**Macaca fascicularis SLIRP – SRA stem-loop interacting RNA binding protein [G7PB36]**

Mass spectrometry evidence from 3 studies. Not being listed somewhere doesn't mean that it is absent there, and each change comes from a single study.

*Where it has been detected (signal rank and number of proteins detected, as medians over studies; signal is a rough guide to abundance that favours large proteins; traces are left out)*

liver: rank 1500 of 4300 (1 study)
cerebral cortex: rank 2000 of 5300 (1 study)
spinal cord: rank 2100 of 5200 (1 study)

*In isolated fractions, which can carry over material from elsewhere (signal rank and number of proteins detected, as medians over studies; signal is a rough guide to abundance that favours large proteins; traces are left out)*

cerebral cortex, synaptosomes: rank 410 of 7900 (1 study)